CHLRE_16g687350v5 (Acyl-coenzyme A oxidase), Chlamydomonas reinhardtii

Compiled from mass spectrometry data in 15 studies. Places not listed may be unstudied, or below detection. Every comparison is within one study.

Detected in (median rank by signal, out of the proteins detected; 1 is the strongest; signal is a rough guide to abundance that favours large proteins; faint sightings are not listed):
- cultured cells  rank 760 of 2800 (14 studies, middle half 680 to 1200)

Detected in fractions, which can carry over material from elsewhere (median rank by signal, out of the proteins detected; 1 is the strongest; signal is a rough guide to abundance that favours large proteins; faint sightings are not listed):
- cultured cells, mitochondria  rank 100 of 600 (1 study)
- cultured cells, extracellular vesicles  rank 410 of 1400 (1 study)

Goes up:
- very low CO2 (24 h) vs high CO2, in wild type [Chlamydomonas reinhardtii CC-4349 cells grown photoautotrophically]: 2× (n=6)